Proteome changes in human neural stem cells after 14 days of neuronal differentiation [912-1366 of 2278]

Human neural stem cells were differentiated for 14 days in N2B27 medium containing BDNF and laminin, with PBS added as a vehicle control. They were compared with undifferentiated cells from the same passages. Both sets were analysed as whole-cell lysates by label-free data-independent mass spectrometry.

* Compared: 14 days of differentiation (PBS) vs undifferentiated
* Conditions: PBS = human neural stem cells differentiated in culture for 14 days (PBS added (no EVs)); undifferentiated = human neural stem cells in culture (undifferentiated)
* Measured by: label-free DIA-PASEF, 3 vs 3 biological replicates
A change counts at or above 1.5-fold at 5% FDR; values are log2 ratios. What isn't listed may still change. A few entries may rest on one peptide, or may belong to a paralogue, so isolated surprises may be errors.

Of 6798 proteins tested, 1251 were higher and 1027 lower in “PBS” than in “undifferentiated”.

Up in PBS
DCLK2 [Q8N568]: +1.2, q=4e-06; FBXW9 [Q5XUX1]: +1.2, q=0.0001; OLFM2 [O95897]: +1.2, q=4e-05; GUCY1B1 [Q02153]: +1.2, q=0.0008; PAK1 [Q13153]: +1.2, q=2e-06; APOE [P02649]: +1.2, q=0.006; CLTB [P09497]: +1.2, q=2e-06; PIP4K2B [P78356]: +1.2, q=8e-07; INPP5A [Q14642]: +1.2, q=0.0002; MAPK8IP3 [Q9UPT6]: +1.2, q=4e-06; SCARB2 [Q14108]: +1.2, q=3e-06; ERBB4 [Q15303]: +1.2, q=0.0001; EVL [Q9UI08]: +1.2, q=9e-06; GNAI2 [P04899]: +1.2, q=3e-06; WDR7 [Q9Y4E6]: +1.2, q=3e-05; CMIP [Q8IY22]: +1.2, q=2e-05; FBLL1 [A6NHQ2]: +1.2, q=0.004; CADM1 [Q9BY67]: +1.2, q=6e-06; NDUFA11 [Q86Y39]: +1.2, q=0.0002; FRAS1 [Q86XX4]: +1.2, q=0.04.
HAGH [Q16775]: +1.2, q=3e-06; PACS2 [Q86VP3]: +1.2, q=0.0004; TRAF3 [Q13114]: +1.2, q=0.0001; CMAS [Q8NFW8]: +1.2, q=2e-06; EPHA3 [P29320]: +1.2, q=2e-06; SS18L1 [O75177]: +1.2, q=0.0004; ASTN1 [O14525]: +1.2, q=0.01; MCAM [P43121]: +1.2, q=2e-06; CACNB3 [P54284]: +1.2, q=0.004; CRYBA1 [P05813]: +1.2, q=0.0007; WDR81 [Q562E7]: +1.2, q=0.003; MECP2 [P51608]: +1.2, q=7e-06; SLC39A10 [Q9ULF5]: +1.2, q=6e-05; FAM171A2 [A8MVW0]: +1.2, q=4e-05; C2CD5 [Q86YS7]: +1.2, q=7e-06; NCAN [O14594]: +1.2, q=0.0002; NCDN [Q9UBB6]: +1.2, q=6e-05; MYCBP2 [O75592]: +1.2, q=0.0001; ITFG1 [Q8TB96]: +1.2, q=4e-05; ZNF512 [Q96ME7]: +1.2, q=3e-05.
CNTN6 [Q9UQ52]: +1.2, q=0.008; SLC2A13 [Q96QE2]: +1.2, q=0.02; MARK3 [P27448]: +1.2, q=3e-06; RHOB [P62745]: +1.2, q=5e-05; NBEA [Q8NFP9]: +1.2, q=4e-06; NEFL [P07196]: +1.2, q=0.0001; TMEM14C [Q9P0S9]: +1.2, q=0.0005; ROGDI [Q9GZN7]: +1.2, q=0.0001; HPCAL4 [Q9UM19]: +1.2, q=0.002; CLCN6 [P51797]: +1.2, q=4e-05; VAT1 [Q99536]: +1.2, q=1e-06; LRCH2 [Q5VUJ6]: +1.2, q=6e-05; SIKE1 [Q9BRV8]: +1.2, q=0.009; CD81 [P60033]: +1.2, q=7e-06; BACH2 [Q9BYV9]: +1.2, q=6e-05; ZZEF1 [O43149]: +1.2, q=0.0007; NCS1 [P62166]: +1.2, q=2e-06; SCRT1 [Q9BWW7]: +1.2, q=0.004; SPNS1 [Q9H2V7]: +1.1, q=0.004; LANCL2 [Q9NS86]: +1.1, q=3e-06.
TTYH2 [Q9BSA4]: +1.1, q=0.007; NPTN [Q9Y639]: +1.1, q=0.0005; PLCB4 [Q15147]: +1.1, q=0.005; VPS26B [Q4G0F5]: +1.1, q=3e-06; WNT7A [O00755]: +1.1, q=0.02; WNK2 [Q9Y3S1]: +1.1, q=9e-05; DST [Q03001]: +1.1, q=2e-06; RNF146 [Q9NTX7]: +1.1, q=0.02; RAB2B [Q8WUD1]: +1.1, q=0.0001; ZNF618 [Q5T7W0]: +1.1, q=6e-06; FBXL20 [Q96IG2]: +1.1, q=0.0009; BMERB1 [Q96MC5]: +1.1, q=0.0004; DCTN5 [Q9BTE1]: +1.1, q=3e-06; NECAP1 [Q8NC96]: +1.1, q=1e-05; SLC38A7 [Q9NVC3]: +1.1, q=3e-05; RUFY2 [Q8WXA3]: +1.1, q=0.004; TRIO [O75962]: +1.1, q=0.0002; RAC3 [P60763]: +1.1, q=2e-06; ATP6V0C [P27449]: +1.1, q=0.001; GPD1L [Q8N335]: +1.1, q=7e-05.
TTC38 [Q5R3I4]: +1.1, q=3e-05; MARK1 [Q9P0L2]: +1.1, q=9e-05; ZNF536 [O15090]: +1.1, q=0.0009; PALMD [Q9NP74]: +1.1, q=0.0006; ZNF652 [Q9Y2D9]: +1.1, q=0.005; SFXN3 [Q9BWM7]: +1.1, q=1e-05; RAB39B [Q96DA2]: +1.1, q=4e-06; GM2A [P17900]: +1.1, q=7e-05; PDZRN4 [Q6ZMN7]: +1.1, q=0.0002; LANCL1 [O43813]: +1.1, q=3e-06; GALC [P54803]: +1.1, q=0.0003; CASD1 [Q96PB1]: +1.1, q=0.04; CORO7 [P57737]: +1.1, q=4e-06; SYT2 [Q8N9I0]: +1.1, q=6e-06; FAT4 [Q6V0I7]: +1.1, q=5e-05; CDH6 [P55285]: +1.1, q=0.02; KIF21A [Q7Z4S6]: +1.1, q=2e-06; ADD1 [P35611]: +1.1, q=1e-06; ACTR1B [P42025]: +1.1, q=0.0004; PTGR2 [Q8N8N7]: +1.1, q=1e-05.
AGAP1 [Q9UPQ3]: +1.1, q=0.0007; ATP5MJ [P56378]: +1.1, q=0.001; PAFAH1B1 [P43034]: +1.1, q=2e-06; ATP6V1E1 [P36543]: +1.1, q=5e-06; TMEM30A [Q9NV96]: +1.1, q=1e-05; PCDHGB6 [Q9Y5F9]: +1.1, q=4e-05; PRDM8 [Q9NQV8]: +1.1, q=0.0007; RAB15 [P59190]: +1.1, q=4e-05; ADAM22 [Q9P0K1]: +1.1, q=0.003; GPSM1 [Q86YR5]: +1.1, q=1e-06; SLC23A2 [Q9UGH3]: +1.1, q=0.0004; RAB35 [Q15286]: +1.1, q=3e-06; PPFIA3 [O75145]: +1.1, q=0.0005; CDIPT [O14735]: +1.1, q=3e-05; CKB [P12277]: +1.1, q=4e-06; PCDHA4 [Q9UN74]: +1.1, q=5e-05; CXCR4 [P61073]: +1.1, q=0.003; PNPLA8 [Q9NP80]: +1.1, q=0.0001; CRAT [P43155]: +1.1, q=6e-06; GUCY1A2 [P33402]: +1.1, q=0.0001.
GNAI3 [P08754]: +1.1, q=2e-06; BRSK2 [Q8IWQ3]: +1.1, q=7e-05; SIAE [Q9HAT2]: +1.1, q=2e-05; RAP2B [P61225]: +1.1, q=9e-06; SRGAP3 [O43295]: +1.1, q=1e-06; PBX3 [P40426]: +1.1, q=3e-05; NSF [P46459]: +1.1, q=2e-06; APBA1 [Q02410]: +1.1, q=0.0001; ERC1 [Q8IUD2]: +1.1, q=3e-06; SERPINB7 [O75635]: +1.1, q=0.009; TCEAL6/TCEAL3 [Q6IPX3]: +1.1, q=0.04; EVI5L [Q96CN4]: +1.1, q=0.0003; FSD1 [Q9BTV5]: +1.0, q=3e-06; GRIA4 [P48058]: +1.0, q=0.0002; ATP6V1A [P38606]: +1.0, q=7e-06; ARVCF [O00192]: +1.0, q=2e-06; CHMP6 [Q96FZ7]: +1.0, q=0.0002; NTRK2 [Q16620]: +1.0, q=8e-06; NUDT3 [O95989]: +1.0, q=8e-06; TRIM3 [O75382]: +1.0, q=1e-05.
YWHAG [P61981]: +1.0, q=2e-06; TBC1D17 [Q9HA65]: +1.0, q=2e-05; PTPRG [P23470]: +1.0, q=0.0001; YES1 [P07947]: +1.0, q=0.0001; FNBP1L [Q5T0N5]: +1.0, q=5e-06; AFAP1 [Q8N556]: +1.0, q=2e-05; PHF20L1 [A8MW92]: +1.0, q=4e-05; DMAC2L [Q99766]: +1.0, q=3e-05; SNCA [P37840]: +1.0, q=1e-05; ST18 [O60284]: +1.0, q=0.02; SH2D3C [Q8N5H7]: +1.0, q=0.0006; TMEM106B [Q9NUM4]: +1.0, q=4e-05; VEZT [Q9HBM0]: +1.0, q=8e-05; CABLES2 [Q9BTV7]: +1.0, q=0.004; EPHA7 [Q15375]: +1.0, q=0.0001; AAK1 [Q2M2I8]: +1.0, q=1e-05; ARHGAP32 [A7KAX9]: +1.0, q=0.0001; ATP6V0D1 [P61421]: +1.0, q=4e-06; CD59 [P13987]: +1.0, q=0.0003; PIGBOS1 [A0A0B4J2F0]: +1.0, q=0.0005.
GRK5 [P34947]: +1.0, q=0.0001; KATNAL1 [Q9BW62]: +1.0, q=1e-05; MBLAC2 [Q68D91]: +1.0, q=0.0007; ACSS1 [Q9NUB1]: +1.0, q=0.0007; DPYSL4 [O14531]: +1.0, q=3e-06; DLGAP4 [Q9Y2H0]: +1.0, q=2e-06; MARCKSL1 [P49006]: +1.0, q=0.0001; PIP5K1C [O60331]: +1.0, q=0.0001; SIRPA [P78324]: +1.0, q=0.02; SLC39A6 [Q13433]: +1.0, q=1e-05; NADK2 [Q4G0N4]: +1.0, q=5e-06; FAM168A [Q92567]: +1.0, q=0.003; PANX1 [Q96RD7]: +1.0, q=0.0001; ATP6V1B2 [P21281]: +1.0, q=4e-06; ACADSB [P45954]: +1.0, q=3e-06; PCDH1 [Q08174]: +1.0, q=0.008; DENND4B [O75064]: +1.0, q=0.001; STX12 [Q86Y82]: +1.0, q=3e-05; CALCOCO1 [Q9P1Z2]: +1.0, q=0.006; ALAD [P13716]: +1.0, q=0.0002.
SIPA1L3 [O60292]: +1.0, q=0.01; BORCS6 [Q96GS4]: +1.0, q=0.0003; LEPROTL1 [O95214]: +1.0, q=0.01; RAP1A [P62834]: +1.0, q=4e-06; KLC1 [Q07866]: +1.0, q=1e-06; CDS2 [O95674]: +1.0, q=0.0002; PPP2R2D [Q66LE6]: +1.0, q=0.0001; FAT3 [Q8TDW7]: +1.0, q=1e-05; HDGFL3 [Q9Y3E1]: +1.0, q=1e-05; KBTBD6 [Q86V97]: +1.0, q=4e-05; RNF170 [Q96K19]: +1.0, q=0.0005; PLXNA1 [Q9UIW2]: +1.0, q=2e-06; NAXD [Q8IW45]: +1.0, q=0.001; DIP2C [Q9Y2E4]: +1.0, q=0.002; NAT14 [Q8WUY8]: +1.0, q=0.002; PDE4DIP [Q5VU43]: +1.0, q=3e-05; ABR [Q12979]: +1.0, q=2e-05; RAB3D [O95716]: +1.0, q=0.0004; SBF1 [O95248]: +1.0, q=6e-06; LSM14B [Q9BX40]: +1.0, q=7e-05.
ZNF865 [P0CJ78]: +1.0, q=0.01; RHOT1 [Q8IXI2]: +1.0, q=4e-06; SESTD1 [Q86VW0]: +1.0, q=7e-06; NOVA2 [Q9UNW9]: +1.0, q=5e-06; PRMT8 [Q9NR22]: +1.0, q=0.003; C19orf12 [Q9NSK7]: +1.0, q=0.004; REEP2 [Q9BRK0]: +1.0, q=4e-05; ACSL4 [O60488]: +1.0, q=5e-06; SLC25A12 [O75746]: +1.0, q=2e-05; TMEM63B [Q5T3F8]: +1.0, q=9e-05; CCNY [Q8ND76]: +1.0, q=0.0001; YIPF5 [Q969M3]: +1.0, q=0.02; ABHD6 [Q9BV23]: +1.0, q=0.0009; DCUN1D3 [Q8IWE4]: +1.0, q=0.001; CHMP1B [Q7LBR1]: +1.0, q=0.0002; ACVR2A [P27037]: +1.0, q=0.0004; CELSR2 [Q9HCU4]: +1.0, q=2e-05; STMN1 [P16949]: +1.0, q=2e-05; KIAA1549 [Q9HCM3]: +1.0, q=0.0002; GNG4 [P50150]: +1.0, q=4e-05.
SYNRG [Q9UMZ2]: +1.0, q=3e-05; DR1 [Q01658]: +1.0, q=1e-05; PTPRF [P10586]: +1.0, q=5e-05; SLC6A8 [P48029]: +1.0, q=0.0001; TP53BP1 [Q12888]: +1.0, q=2e-06; POMGNT2 [Q8NAT1]: +1.0, q=0.0002; PI4KA [P42356]: +1.0, q=4e-05; ALCAM [Q13740]: +1.0, q=9e-05.

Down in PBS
SERPINB8 [P50452]: -1.0, q=0.0006; UTP20 [O75691]: -1.0, q=6e-06; TXNDC12 [O95881]: -1.0, q=2e-06; ZNF593 [O00488]: -1.0, q=0.0006; AATF [Q9NY61]: -1.0, q=0.0003; CCNB1 [P14635]: -1.0, q=0.0001; BCAR3 [O75815]: -1.0, q=0.003; IKBIP [Q70UQ0]: -1.0, q=2e-05; CHEK1 [O14757]: -1.0, q=0.0006; SRPRA [P08240]: -1.0, q=5e-06.
LUZP1 [Q86V48]: -1.0, q=2e-05; DLGAP5 [Q15398]: -1.0, q=0.0002; COL4A2 [P08572]: -1.0, q=1e-05; TYMS [P04818]: -1.0, q=0.0002; RAB13 [P51153]: -1.0, q=9e-06; NGDN [Q8NEJ9]: -1.0, q=0.0001; FAR1 [Q8WVX9]: -1.0, q=1e-05; OSBPL3 [Q9H4L5]: -1.0, q=0.001; UQCR11 [O14957]: -1.0, q=0.005; RPS14 [P62263]: -1.0, q=3e-05.
NIP7 [Q9Y221]: -1.0, q=0.0008; POGLUT3 [Q7Z4H8]: -1.0, q=1e-05; FAH [P16930]: -1.0, q=2e-05; RRP36 [Q96EU6]: -1.0, q=0.0007; UTP25 [Q68CQ4]: -1.0, q=0.003; MCM3 [P25205]: -1.0, q=3e-06; WDR46 [O15213]: -1.0, q=0.0001; HEATR1 [Q9H583]: -1.0, q=4e-06; KIF11 [P52732]: -1.0, q=6e-05; TPX2 [Q9ULW0]: -1.0, q=1e-05.
EMG1 [Q92979]: -1.0, q=2e-05; UBE2C [O00762]: -1.0, q=0.0004; RPL36 [Q9Y3U8]: -1.0, q=0.003; RRS1 [Q15050]: -1.0, q=0.0002; RPL6 [Q02878]: -1.0, q=0.0001; MGAT2 [Q10469]: -1.0, q=3e-05; GINS3 [Q9BRX5]: -1.0, q=0.0001; FSTL1 [Q12841]: -1.0, q=0.002; TMEM214 [Q6NUQ4]: -1.0, q=8e-06; CST3 [P01034]: -1.0, q=0.0006.
SHMT2 [P34897]: -1.0, q=3e-06; PON2 [Q15165]: -1.0, q=1e-05; ADNP2 [Q6IQ32]: -1.0, q=0.02; RPL23A [P62750]: -1.0, q=2e-05; BTF3 [P20290]: -1.0, q=0.005; LRATD2 [Q96KN1]: -1.0, q=0.04; ADAM9 [Q13443]: -1.0, q=0.0005; SLC35B2 [Q8TB61]: -1.0, q=4e-06; CERCAM [Q5T4B2]: -1.0, q=0.003; MRTO4 [Q9UKD2]: -1.0, q=1e-05.
NCAPH [Q15003]: -1.0, q=2e-05; FHL3 [Q13643]: -1.0, q=0.0001; MMGT1 [Q8N4V1]: -1.0, q=0.002; YAP1 [P46937]: -1.0, q=0.001; RPL4 [P36578]: -1.0, q=0.001; BMS1 [Q14692]: -1.0, q=3e-05; CDK1 [P06493]: -1.0, q=6e-06; ID4 [P47928]: -1.0, q=0.004; RBM3 [P98179]: -1.0, q=0.0001; POLR1A [O95602]: -1.0, q=2e-05.
GINS2 [Q9Y248]: -1.0, q=8e-05; NPM3 [O75607]: -1.0, q=0.001; PWP2 [Q15269]: -1.0, q=4e-05; TACC3 [Q9Y6A5]: -1.0, q=0.0002; SDAD1 [Q9NVU7]: -1.0, q=0.0002; AJUBA [Q96IF1]: -1.0, q=0.003; RPS27 [P42677]: -1.0, q=0.0003; NOL10 [Q9BSC4]: -1.0, q=4e-05; UQCC3 [Q6UW78]: -1.0, q=0.0005; GOLT1B [Q9Y3E0]: -1.0, q=0.01.
ENO1 [P06733]: -1.0, q=5e-06; RRP9 [O43818]: -1.0, q=7e-06; NAT10 [Q9H0A0]: -1.0, q=9e-06; IQGAP1 [P46940]: -1.0, q=5e-06; FADS1 [O60427]: -1.0, q=6e-06; METTL1 [Q9UBP6]: -1.0, q=2e-05; NSA2 [O95478]: -1.0, q=0.0005; PDCD11 [Q14690]: -1.0, q=3e-06; TOMM5 [Q8N4H5]: -1.0, q=0.0001; HPRT1 [P00492]: -1.0, q=2e-05.
POLR1E [Q9GZS1]: -1.0, q=0.0003; PODXL [O00592]: -0.9, q=2e-05; NME2 [P22392]: -0.9, q=4e-06; DDX50 [Q9BQ39]: -0.9, q=2e-05; TRIP13 [Q15645]: -0.9, q=2e-05; ATL3 [Q6DD88]: -0.9, q=0.004; RBMS1 [P29558]: -0.9, q=0.002; HSP90B1 [P14625]: -0.9, q=4e-06; EIF4EBP1 [Q13541]: -0.9, q=0.0002; SMS [P52788]: -0.9, q=4e-06.
DNAJC9 [Q8WXX5]: -0.9, q=3e-05; RPL15 [P61313]: -0.9, q=3e-05; TXNDC5 [Q8NBS9]: -0.9, q=9e-06; DNAJC7 [Q99615]: -0.9, q=1e-05; C11orf98 [E9PRG8]: -0.9, q=2e-05; PCNA [P12004]: -0.9, q=4e-06; SZRD1 [Q7Z422]: -0.9, q=0.0003; RFC4 [P35249]: -0.9, q=4e-06; WDHD1 [O75717]: -0.9, q=0.0001; METTL17 [Q9H7H0]: -0.9, q=0.02.
DNAJB14 [Q8TBM8]: -0.9, q=0.0008; SALL1 [Q9NSC2]: -0.9, q=2e-05; TIMM13 [Q9Y5L4]: -0.9, q=1e-05; CEBPZ [Q03701]: -0.9, q=2e-05; KRR1 [Q13601]: -0.9, q=7e-05; MCM6 [Q14566]: -0.9, q=3e-05; RPS4X [P62701]: -0.9, q=7e-06; GRSF1 [Q12849]: -0.9, q=8e-06; KIF4A [O95239]: -0.9, q=0.0001; SPAG7 [O75391]: -0.9, q=7e-06.
STK10 [O94804]: -0.9, q=0.0003; UCK2 [Q9BZX2]: -0.9, q=4e-05; RPLP2 [P05387]: -0.9, q=8e-06; ITGA3 [P26006]: -0.9, q=0.0002; ANXA4 [P09525]: -0.9, q=0.009; PBK [Q96KB5]: -0.9, q=5e-06; NCAPD2 [Q15021]: -0.9, q=1e-05; BYSL [Q13895]: -0.9, q=7e-06; UTP14A [Q9BVJ6]: -0.9, q=3e-05; CDKAL1 [Q5VV42]: -0.9, q=2e-05.
MEA1 [Q16626]: -0.9, q=0.0002; SHROOM3 [Q8TF72]: -0.9, q=8e-06; DNAJC21 [Q5F1R6]: -0.9, q=0.0001; P3H4 [Q92791]: -0.9, q=2e-05; NOL6 [Q9H6R4]: -0.9, q=2e-05; ARPC1B [O15143]: -0.9, q=0.0004; RFC5 [P40937]: -0.9, q=7e-06; CHCHD5 [Q9BSY4]: -0.9, q=0.001; ABCF2 [Q9UG63]: -0.9, q=2e-05; RFC3 [P40938]: -0.9, q=1e-05.
GOLIM4 [O00461]: -0.9, q=3e-05; MRPL54 [Q6P161]: -0.9, q=0.0002; INCENP [Q9NQS7]: -0.9, q=9e-05; PTBP1 [P26599]: -0.9, q=3e-06; RPS19 [P39019]: -0.9, q=2e-05; NES [P48681]: -0.9, q=4e-05; CA2 [P00918]: -0.9, q=3e-05; MCM2 [P49736]: -0.9, q=5e-05; ABRACL [Q9P1F3]: -0.9, q=0.002; ERAL1 [O75616]: -0.9, q=8e-05.
DDX56 [Q9NY93]: -0.9, q=0.0002; CENPQ [Q7L2Z9]: -0.9, q=0.0005; BET1L [Q9NYM9]: -0.9, q=0.001; VASP [P50552]: -0.9, q=8e-06; PHLPP1 [O60346]: -0.9, q=0.007; CAPN2 [P17655]: -0.9, q=3e-06; CLASRP [Q8N2M8]: -0.9, q=0.01; GATAD2A [Q86YP4]: -0.9, q=9e-06; MSRA [Q9UJ68]: -0.9, q=0.004; ENPP2 [Q13822]: -0.9, q=0.01.
NECAP2 [Q9NVZ3]: -0.9, q=0.0007; MEST [Q5EB52]: -0.9, q=2e-05; RNPS1 [Q15287]: -0.9, q=1e-05; MAD2L1 [Q13257]: -0.9, q=1e-05; DUT [P33316]: -0.9, q=2e-05; RFC1 [P35251]: -0.9, q=1e-05; SLC1A5 [Q15758]: -0.9, q=6e-05; DHX33 [Q9H6R0]: -0.9, q=0.002; DPM3 [Q9P2X0]: -0.9, q=6e-05; MTCL1 [Q9Y4B5]: -0.9, q=0.006.
PRKAR1A [P10644]: -0.9, q=2e-05; TBL3 [Q12788]: -0.9, q=8e-06; RRP1 [P56182]: -0.9, q=6e-06; MYH10 [P35580]: -0.9, q=4e-06; SYNM [O15061]: -0.9, q=0.0001; UTP3 [Q9NQZ2]: -0.9, q=0.0001; LIG1 [P18858]: -0.9, q=0.0004; FANCI [Q9NVI1]: -0.9, q=8e-05; MALT1 [Q9UDY8]: -0.9, q=0.0003; OSTC [Q9NRP0]: -0.9, q=0.0006.
LAMB1 [P07942]: -0.9, q=1e-05; EIF1B [O60739]: -0.9, q=5e-05; CENPH [Q9H3R5]: -0.9, q=0.0003; EIF4A1 [P60842]: -0.9, q=2e-05; CARD19 [Q96LW7]: -0.9, q=0.002; NOP53 [Q9NZM5]: -0.9, q=0.006; NLE1 [Q9NVX2]: -0.9, q=6e-05; NAB2 [Q15742]: -0.9, q=0.0001; DHX37 [Q8IY37]: -0.9, q=0.0001; MCMBP [Q9BTE3]: -0.9, q=3e-05.
LGALS1 [P09382]: -0.9, q=0.0001; KIF23 [Q02241]: -0.9, q=0.004; RPL21 [P46778]: -0.9, q=0.0001; DDX27 [Q96GQ7]: -0.9, q=0.0001; RPL11 [P62913]: -0.9, q=1e-05; NAA40 [Q86UY6]: -0.9, q=0.002; SLBP [Q14493]: -0.9, q=0.001; OGFOD1 [Q8N543]: -0.9, q=0.0001; RPL3 [P39023]: -0.9, q=8e-05; KIFC1 [Q9BW19]: -0.9, q=3e-05.
SRSF5 [Q13243]: -0.9, q=6e-05; RPIA [P49247]: -0.9, q=0.0006; SOX2 [P48431]: -0.9, q=0.0003; CDCA7L [Q96GN5]: -0.9, q=0.003; BOP1 [Q14137]: -0.9, q=4e-05; ACTN4 [O43707]: -0.9, q=1e-05; CASP2 [P42575]: -0.9, q=0.005; AK5 [Q9Y6K8]: -0.9, q=0.009; RPL7A [P62424]: -0.9, q=0.004; NLRP2 [Q9NX02]: -0.9, q=1e-05.
MANF [P55145]: -0.9, q=1e-05; MAGT1 [Q9H0U3]: -0.9, q=1e-05; GFPT1 [Q06210]: -0.9, q=2e-05; POLR1F [Q3B726]: -0.9, q=0.001; MSMO1 [Q15800]: -0.9, q=0.0002; SLC39A14 [Q15043]: -0.9, q=0.0004; POLR1B [Q9H9Y6]: -0.9, q=0.0001; NCL [P19338]: -0.8, q=1e-05; EEF1B2 [P24534]: -0.8, q=3e-05; TOMM34 [Q15785]: -0.8, q=1e-05.
TPM4 [P67936]: -0.8, q=2e-05; POLD2 [P49005]: -0.8, q=1e-05; NOL11 [Q9H8H0]: -0.8, q=6e-05; KNOP1 [Q1ED39]: -0.8, q=0.002; MDC1 [Q14676]: -0.8, q=1e-05; CTDSPL2 [Q05D32]: -0.8, q=4e-05; CHTF18 [Q8WVB6]: -0.8, q=0.0004; NABP1/NABP2 [Q96AH0]: -0.8, q=0.0003; HSPH1 [Q92598]: -0.8, q=3e-05; PDCL3 [Q9H2J4]: -0.8, q=9e-06.
EIF4G1 [Q04637]: -0.8, q=4e-05; SCAMP2 [O15127]: -0.8, q=0.0008; SEPTIN10 [Q9P0V9]: -0.8, q=9e-05; PACSIN2 [Q9UNF0]: -0.8, q=2e-05; RPL38 [P63173]: -0.8, q=0.0002; IDE [P14735]: -0.8, q=5e-06; RCC1L [Q96I51]: -0.8, q=0.007.